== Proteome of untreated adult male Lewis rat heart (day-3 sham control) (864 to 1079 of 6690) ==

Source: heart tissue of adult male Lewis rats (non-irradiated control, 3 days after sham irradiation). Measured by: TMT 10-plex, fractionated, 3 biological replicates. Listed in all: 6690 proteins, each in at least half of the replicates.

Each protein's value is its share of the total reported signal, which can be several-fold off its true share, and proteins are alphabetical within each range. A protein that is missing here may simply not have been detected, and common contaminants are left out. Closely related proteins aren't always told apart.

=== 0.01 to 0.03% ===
Gene name	Protein id	Name
Abce1	D3ZD23	ATP-binding cassette subfamily E member 1
Acadsb	P70584	Short/branched chain specific acyl-CoA dehydrogenase, mitochondrial
Acin1	E9PST5	Apoptotic chromatin condensation inducer 1
Acy1a	Q6AYS7	Aminoacylase-1A
Adsl	D3ZW08	Adenylosuccinate lyase
Afg1l	Q32PX9	AFG1-like ATPase
Agrn	P25304	Agrin
Ak4	Q9WUS0	Adenylate kinase 4, mitochondrial
Akap6	G3V6M0	A kinase (PRKA) anchor protein 6
Ank1	D3Z9Z0	Ankyrin 1
Anp32a	A0A0G2K7X0	Acidic leucine-rich nuclear phosphoprotein 32 family member A
Ap3b1	A0A0G2JWD6	AP-3 complex subunit beta
Apoo	M0R7G4	MICOS complex subunit
Aprt	P36972	Adenine phosphoribosyltransferase
Arcn1	Q66H80	Coatomer subunit delta
Armt1	Q6AYT5	Damage-control phosphatase ARMT1
Art3	A0A0G2K8S9	NAD(P)(+)--arginine ADP-ribosyltransferase
Atp5mg	Q6PDU7	ATP synthase F(0) complex subunit g, mitochondrial
Atp5mpl	D3Z9R8	ATP synthase subunit ATP5MPL, mitochondrial
Bckdk	Q00972	Branched-chain alpha-ketoacid dehydrogenase kinase
Bcl2l13	D3ZT71	BCL2-like 13
Bcs1l	Q5XIM0	BCS1 homolog, ubiquinol-cytochrome c reductase complex chaperone
Bicd2	Q496Z1	BICD cargo adaptor 2
Bphl	Q3B8N9	Biphenyl hydrolase-like
Bpnt1	A0A0G2K0V3	3'(2'),5'-bisphosphate nucleotidase 1
C7	A0A0G2K7X7	Complement C7
Caprin1	Q5M9G3	Caprin-1
Cast	P27321	Calpastatin
Ccar2	F1LM55	Cell cycle and apoptosis regulator 2
Cdc42bpb	Q7TT49	Serine/threonine-protein kinase MRCK beta
Ces1d	P16303	Carboxylesterase 1D
Cisd3	A0A0G2JW34	CDGSH iron sulfur domain 3
Clic4	G3V8C4	Chloride intracellular channel protein
Copb1	P23514	Coatomer subunit beta
Copb2	O35142	Coatomer subunit beta'
Cops2	P61203	COP9 signalosome complex subunit 2
Cops3	Q68FW9	COP9 signalosome complex subunit 3
Cops4	Q68FS2	COP9 signalosome complex subunit 4
Coq3	Q4G082	Coq3 protein
Coq6	Q68FU7	Ubiquinone biosynthesis monooxygenase COQ6, mitochondrial
Coro1c	G3V624	Coronin
Cox6a2	G3V8M4	Cytochrome c oxidase subunit 6A, mitochondrial
Cpa3	F1M7S4	Mast cell carboxypeptidase A
Cttn	D3ZGE6	Cortactin, isoform CRA_c
Cul1	B1WBY1	Cul1 protein
Cyb5b	P04166	Cytochrome b5 type B
Cyb5r1	G3V9S0	NADH-cytochrome b5 reductase
Dhx15	D3ZD97	DEAH (Asp-Glu-Ala-His) box polypeptide 15 (Predicted), isoform CRA_b
Dhx9	D4A9D6	DEAH (Asp-Glu-Ala-His) box polypeptide 9 (Predicted)
Dlg1	F1LNM0	Disks large homolog 1
Dmac2l	Q5XIM4	ATP synthase subunit s, mitochondrial
Dnaja2	Q5M9H7	DnaJ (Hsp40) homolog, subfamily A, member 2
Dnajb6	Q6AYU3	DnaJ homolog subfamily B member 6
Dnajc13	D3ZN27	DnaJ heat shock protein family (Hsp40) member C13
Dpysl3	Q62952	Dihydropyrimidinase-related protein 3
Dync1li1	G3V7G0	Cytoplasmic dynein 1 light intermediate chain 1
Eif2s3y	C9WPN6	Eukaryotic translation initiation factor 2 subunit 3, Y-linked
Eif3h	Q6P9U8	Eukaryotic translation initiation factor 3 subunit H
Eif4b	Q5RKG9	Eukaryotic translation initiation factor 4B
Eif4g2	F1LN59	Eukaryotic translation initiation factor 4, gamma 2
Emilin1	D3Z9E1	Elastin microfibril interfacer 1
Eml2	Q6P6T4	Echinoderm microtubule-associated protein-like 2
Endog	Q3V5X8	Endonuclease G
Epb41	A0A0G2K161	Erythrocyte membrane protein band 4.1
Eps15l1	D3ZJR1	Epidermal growth factor receptor pathway substrate 15-like 1
Erc1	A0A0G2JYT1	ELKS/Rab6-interacting/CAST family member 1
Erlin2	B5DEH2	Erlin-2
Esd	B0BNE5	S-formylglutathione hydrolase
Esyt1	Q9Z1X1	Extended synaptotagmin-1
F1M265	F1M265	Uncharacterized protein
F2	G3V843	Prothrombin
Fahd2a	B2RYW9	Oxaloacetate tautomerase Fahd2a, mitochondrial
Fam120a	D4AB03	Family with sequence similarity 120A
Farsb	Q68FT7	Phenylalanyl-tRNA synthetase subunit beta
Fech	D3ZBM3	Ferrochelatase
Fetub	Q9QX79	Fetuin-B
Fhod3	A0A1W2Q6D5	Formin homology 2 domain-containing 3
Fth1	Q5FVS1	Ferritin
Fubp1	Q32PX7	Far upstream element-binding protein 1
Gmpr	F1LRV6	GMP reductase
Gnb3	P52287	Guanine nucleotide-binding protein G(I)/G(S)/G(T) subunit beta-3
Golga3	D3ZLD5	Golgin A3
Gripap1	Q9JHZ4	GRIP1-associated protein 1
Gstz1	P57113	Maleylacetoacetate isomerase
Hars2	F1M9C9	Histidyl-tRNA synthetase 2, mitochondrial
Hectd1	D3ZLS5	HECT domain E3 ubiquitin protein ligase 1
Hip1	G3V8Y8	Huntingtin interacting protein 1, isoform CRA_a
Hip1r	F1LML7	Huntingtin-interacting protein 1-related
Hnrnpa1	P04256	Heterogeneous nuclear ribonucleoprotein A1
Hnrnph1	A0A0G2JTG7	Heterogeneous nuclear ribonucleoprotein H
Hnrnpul2	D4ABT8	Heterogeneous nuclear ribonucleoprotein U-like 2
Hp1bp3	Q6P747	Heterochromatin protein 1-binding protein 3
Hrg	A0A0G2K3G0	Histidine-rich glycoprotein
Hspa2	P14659	Heat shock-related 70 kDa protein 2
Hspa4l	F7F2F3	Heat shock 70 kDa protein 4L
Hsph1	Q66HA8	Heat shock protein 105 kDa
Impdh2	Q6P9U9	Inosine-5'-monophosphate dehydrogenase
Itih1	B2RYM3	Inter-alpha trypsin inhibitor, heavy chain 1
Kif1b	O88658	Kinesin-like protein KIF1B
Kmt2d	A0A0G2JVD6	5'-AMP-activated protein kinase subunit gamma-1
Ldhd	A0A0G2K1W9	Lactate dehydrogenase D
Lmnb2	D3ZLC1	Lamin B2
LOC134480579	D3ZPN7	Large ribosomal subunit protein eL21
Lrba	A0A0G2JYI0	LPS-responsive beige-like anchor protein
Mapk3	P21708	Mitogen-activated protein kinase 3
Mars	D3Z941	Methionyl-tRNA synthetase
Mavs	Q66HG9	Mitochondrial antiviral-signaling protein
Mcpt1	P09650	Mast cell protease 1
Mecp2	A0A0G2JWK2	Methyl-CpG-binding protein 2
Mecr	A0A140TAE6	Enoyl-[acyl-carrier-protein] reductase, mitochondrial
Mipep	A0A0G2K4T8	Mitochondrial intermediate peptidase
Mpst	P97532	3-mercaptopyruvate sulfurtransferase
Mrpl12	D3ZXF9	Mitochondrial ribosomal protein L12
Mrps27	D4A3E8	Mitochondrial ribosomal protein S27
Mt-nd1	P03889	NADH-ubiquinone oxidoreductase chain 1
Mtfp1	Q5XIG9	Mitochondrial fission process 1
Mybbp1a	O35821	Myb-binding protein 1A
Myo18b	M0R6Z9	Myosin XVIIIb
Nars	F1LPV0	Asparaginyl-tRNA synthetase
Nceh1	B2GV54	Neutral cholesterol ester hydrolase 1
Ndufaf2	A0A0G2JZF6	NADH:ubiquinone oxidoreductase complex assembly factor 2
Ndufv3	G3V644	NADH dehydrogenase (Ubiquinone) flavoprotein 3-like, isoform CRA_a
Nlrx1	Q5FVQ8	NLR family member X1
Nmnat3	F7F588	Nicotinamide-nucleotide adenylyltransferase
Nomo1	D3ZSA9	Nodal modulator 1
Nono	Q5FVM4	Non-POU domain-containing octamer-binding protein
Nsf	A0A0G2K6U1	Vesicle-fusing ATPase
Nt5c3a	B2GUX5	5'-nucleotidase
Nucb1	Q63083	Nucleobindin-1
Pa2g4	Q6AYD3	Proliferation-associated protein 2G4
Pank4	G3V7T3	Pantothenate kinase 4
Pcm1	A0A0G2K0X1	Pericentriolar material 1
Pcyt2	O88637	Ethanolamine-phosphate cytidylyltransferase
Pgd	P85968	6-phosphogluconate dehydrogenase, decarboxylating
Pgm2	F7FLB2	Pgm2 protein
Phyh	P57093	Phytanoyl-CoA dioxygenase, peroxisomal
Pitpna	P16446	Phosphatidylinositol transfer protein alpha isoform
Plin2	F6QBA3	Perilipin
Plin3	M0RA08	Perilipin
Plxnb2	D3ZQ57	Plexin B2
Pmm2	B5DF46	Phosphomannomutase
Pmpcb	Q03346	Mitochondrial-processing peptidase subunit beta
Ppa1	F7EPH4	Pyrophosphatase (inorganic) 1
Ppfibp1	A0A0G2K781	PPFIA-binding protein 1
Ppp2cb	P62716	Serine/threonine-protein phosphatase 2A catalytic subunit beta isoform
Ppp2r2a	P36876	Serine/threonine-protein phosphatase 2A 55 kDa regulatory subunit B alpha isoform
Ppp2r5a	D3ZDI7	Serine/threonine-protein phosphatase 2A 56 kDa regulatory subunit
Prodh1	F1MAR6	Proline dehydrogenase
Psap	F7EPE0	Prosaposin
Psma1	P18420	Proteasome subunit alpha type-1
Psma4	P21670	Proteasome subunit alpha type-4
Psmc6	G3V6W6	Proteasome 26S subunit, ATPase 6
Psmd6	Q6PCT9	Proteasome (Prosome, macropain) 26S subunit, non-ATPase, 6
Ptcd3	D3ZGM1	Pentatricopeptide repeat domain 3
Pxdn	A0A0G2JWB6	Peroxidasin
Q7TP38	Q7TP38	Amine oxidase
Qdpr	P11348	Dihydropteridine reductase
Rab10	Q5RKJ9	RAB10, member RAS oncogene family
Ran	P62828	GTP-binding nuclear protein Ran
Rap1a	P62836	Ras-related protein Rap-1A
RGD1310507	A0A0G2K896	Similar to RIKEN cDNA 1300017J02
Rhoa	P61589	Transforming protein RhoA
Rhot1	A0A0G2K777	Ras homolog family member T1
Rnpep	O09175	Aminopeptidase B
Rpl11	Q4V8I6	60S ribosomal protein L11
Rpl15	P61314	Large ribosomal subunit protein eL15
Rpl18a	P62718	Large ribosomal subunit protein eL20
Rpl23	P62832	Large ribosomal subunit protein uL14
Rpl24	A0A0H2UH99	60S ribosomal protein L24
Rpl26	G3V6I9	60S ribosomal protein L26
Rpl27	P61354	Large ribosomal subunit protein eL27
Rpl3	P21531	Large ribosomal subunit protein uL3
Rpl31	P62902	Large ribosomal subunit protein eL31
Rpl8	P62919	Large ribosomal subunit protein uL2
Rps18l5	D3ZM33	Small ribosomal subunit protein uS13
Rps25	A0A0H2UHU0	40S ribosomal protein S25
Rtn3	Q6RJR6	Reticulon-3
Rtraf	F7EMB2	RNA transcription, translation and transport factor
Sccpdh	Q6AY30	Saccharopine dehydrogenase-like oxidoreductase
Sept7	A2VCW8	Septin 7
Sf3b1	G3V7T6	Splicing factor 3b, subunit 1
Sf3b2	D3ZMS1	Splicing factor 3b, subunit 2
Sh3bgr	B0K040	Sh3bgr protein
Sh3glb1	Q6AYE2	Endophilin-B1
Shmt2	Q5U3Z7	Serine hydroxymethyltransferase
Sirt3	C6ZII9	NAD-dependent protein deacetylase
Slc25a42	P0C546	Mitochondrial coenzyme A transporter SLC25A42
Slc27a1	Q6GMM8	Long-chain fatty acid transport protein 1
Slc9a3r2	G3V6D9	Na(+)/H(+) exchange regulatory cofactor NHE-RF
Smarcc2	D4A510	SWI/SNF-related, matrix-associated, actin-dependent regulator of chromatin, subfamily c, member 2
Sorbs3	Q5XIL4	Sorbin and SH3 domain containing 3, isoform CRA_b
Sord	P27867	Sorbitol dehydrogenase
Spag9	E9PSJ4	Sperm-associated antigen 9
Srsf1	D4A9L2	RCG34610, isoform CRA_c
Ssb	Q66HM7	Lupus La protein homolog
Strap	Q5XIG8	Serine-threonine kinase receptor-associated protein
Sun2	D3ZTT7	Sad1 and UNC84 domain-containing 2
Surf4	Q7TP91	Surfeit locus protein 1
Tars	A0A0G2K9V6	Threonine--tRNA ligase, cytoplasmic
Thop1	P24155	Thimet oligopeptidase
Timm13	P62076	Mitochondrial import inner membrane translocase subunit Tim13
Tmpo	Q62733	Lamina-associated polypeptide 2, isoform beta
Tnxb	B4F793	Tnxb protein
Tppp	D3ZQL7	Tubulin polymerization-promoting protein
Trim55	Q5PQN5	Tripartite motif-containing protein 55
Trip11	D4ABD7	Thyroid hormone receptor interactor 11
Tuba8	Q6AY56	Tubulin alpha-8 chain
Tubb5	P69897	Tubulin beta-5 chain
Uaca	A0A0G2JT68	Uveal autoantigen with coiled-coil domains and ankyrin repeats
Upf1	F1LY19	
Usp14	Q5U2N2	Ubiquitin specific protease 14
Usp7	F1LM09	Ubiquitin carboxyl-terminal hydrolase 7
Vwf	F1M957	von Willebrand factor
Xpnpep1	A0A0G2JV31	X-prolyl aminopeptidase (Aminopeptidase P) 1, soluble, isoform CRA_a
Xpo1	Q80U96	Exportin-1
Zadh2	D4A264	Zinc-binding alcohol dehydrogenase, domain-containing 2